AmbC (ambC) in Pseudomonas aeruginosa

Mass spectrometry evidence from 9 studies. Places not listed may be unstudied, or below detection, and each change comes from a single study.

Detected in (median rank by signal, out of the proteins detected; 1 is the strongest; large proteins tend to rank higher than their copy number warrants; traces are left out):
  cultured cells	no. 950 of 3300 (6 studies, 550 to 2800)
  cultured cells (Pseudomonas aeruginosa with Pseudomonas phage WCHPA-P1)	no. 1300 of 3400 (1 study)

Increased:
  carbenicillin (4 h) vs untreated 4 h control — Pseudomonas aeruginosa clinical isolate LESB58 grown in cation-adjusted Mueller-Hinton broth — 1.6x (n=4)
  10 µM D3 vs DMSO — Pseudomonas aeruginosa PAO1 cells — 1.5x (n=4)

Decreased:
  oxaborole-resistant mutant 10 vs wild type — Pseudomonas aeruginosa cultured in LB medium to early stationary phase — 1.5x (n=4)

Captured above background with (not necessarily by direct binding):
  DXPS-ABP 1 adduct pull-down vs biotin control — pull-downs from Pseudomonas aeruginosa PAO1 lysate with immobilized DXPS-ABP 1 adducts — 2.4x (n=3, technical repeats)